# HCMV infection versus mock infection: phosphatidylcholine species in human foreskin fibroblasts

Confluent, serum-starved human foreskin fibroblasts were infected with human cytomegalovirus (HCMV) strain TB40/E at a multiplicity of 3 or mock-infected, and lipids were extracted at 72 hours post-infection with normalisation to cell number. HCMV is known to stimulate host fatty acid synthesis and elongation, which supplies tails for membrane lipids. Phosphatidylcholines (PCs) are named by the total carbons and double bonds in their two tails; totals of 44 and above imply a very long chain fatty acid.

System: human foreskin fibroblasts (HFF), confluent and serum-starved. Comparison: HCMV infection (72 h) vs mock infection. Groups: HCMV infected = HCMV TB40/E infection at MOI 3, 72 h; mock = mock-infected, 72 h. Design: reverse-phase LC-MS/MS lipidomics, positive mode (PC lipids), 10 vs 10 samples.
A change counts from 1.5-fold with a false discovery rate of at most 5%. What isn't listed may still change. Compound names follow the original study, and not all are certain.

Of 42 compounds tested, 10 were higher and none lower in “HCMV infected” than in “mock”.

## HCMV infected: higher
- PC 46:2; 42x, 10/10 agree
- PC 44:1; 19x, 10/10 agree
- PC 48:5; 19x, 10/10 agree
- PC 48:4; 16x, 10/10 agree
- PC 46:3; 9.3x, 10/10 agree
- PC 48:6; 8.9x, 10/10 agree
- PC 44:2; 8.4x, 10/10 agree
- PC 46:4; 7.2x, 10/10 agree
- PC 46:5; 5.2x, 10/10 agree
- PC 28:1; 4.4x, 10/10 agree

Nearly all the largest increases are in PCs with 44 to 48 tail carbons, led by PC 46:2, PC 44:1 and PC 48:5, pointing to increased elongation of very long chain fatty acids. These species are of low abundance, so large fold changes sit on small signals.